**Plasmodium falciparum PF3D7_0914700 Major facilitator superfamily-related transporter, putative**

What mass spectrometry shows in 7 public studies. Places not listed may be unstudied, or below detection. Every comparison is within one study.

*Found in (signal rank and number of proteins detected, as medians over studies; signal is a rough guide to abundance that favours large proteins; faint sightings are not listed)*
gametocytes  rank 80 of 4300 (1 study)
cultured cells  rank 200 of 3500 (3 studies, 93 to 420)
asexual blood stage (Plasmodium falciparum with Homo sapiens)  rank 350 of 5900 (1 study)
cultured cells (Plasmodium falciparum with Homo sapiens)  rank 520 of 2500 (1 study)

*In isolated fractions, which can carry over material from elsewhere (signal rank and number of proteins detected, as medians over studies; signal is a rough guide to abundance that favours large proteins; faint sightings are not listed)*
gametocytes, 45-60% sucrose fraction  rank 130 of 1700 (1 study)
gametocytes, 25-35% sucrose fraction  rank 130 of 1600 (1 study)
gametocytes, 35-45% sucrose fraction  rank 180 of 1700 (1 study)

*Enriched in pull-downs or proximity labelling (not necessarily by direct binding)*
probe pull-downs from saponin-freed Plasmodium falciparum 3D7 blood-stage parasites; probe 1590 pull-down vs DMSO control: 4.8x (n=3)
probe pull-downs from saponin-freed Plasmodium falciparum 3D7 blood-stage parasites; probe 1591 pull-down vs DMSO control: 4.3x (n=3)